**Sigma 54 modulation/S30EA ribosomal protein C-terminal domain-containing protein (CHLRE_05g237450v5), Chlamydomonas reinhardtii**

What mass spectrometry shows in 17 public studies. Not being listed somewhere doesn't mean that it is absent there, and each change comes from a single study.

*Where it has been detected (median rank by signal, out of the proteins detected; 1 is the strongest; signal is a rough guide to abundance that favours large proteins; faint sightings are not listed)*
• cultured cells; #300 of 2400 (14 studies, middle half 260 to 360)

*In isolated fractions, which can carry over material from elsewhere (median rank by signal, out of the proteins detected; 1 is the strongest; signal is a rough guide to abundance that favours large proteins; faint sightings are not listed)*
• cultured cells, membranes; #110 of 1800 (1 study)
• cultured cells, thylakoids; #170 of 2200 (1 study)

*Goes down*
• Chlamydomonas reinhardtii CC-4349 cells grown photoautotrophically; very low CO2 (24 h) vs high CO2, in wild type: 1.9-fold (n=6)

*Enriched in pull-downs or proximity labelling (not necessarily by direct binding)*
• anti-HA pull-downs of plastid ribosomes (uL5c-HA) from Chlamydomonas reinhardtii CC-1690 cells vs anti-HA pull-downs from Chlamydomonas reinhardtii CC-1690 cells without HA-tagged protein; uL5c-HA pull-down vs untagged control, both at 25 °C: 9.8-fold (n=3)
• anti-HA pull-downs of plastid ribosomes (uL5c-HA) from Chlamydomonas reinhardtii CC-1690 cells vs anti-HA pull-downs from Chlamydomonas reinhardtii CC-1690 cells without HA-tagged protein; uL5c-HA pull-down vs untagged control, both after 15 min at 40 °C: 3.9-fold (n=3)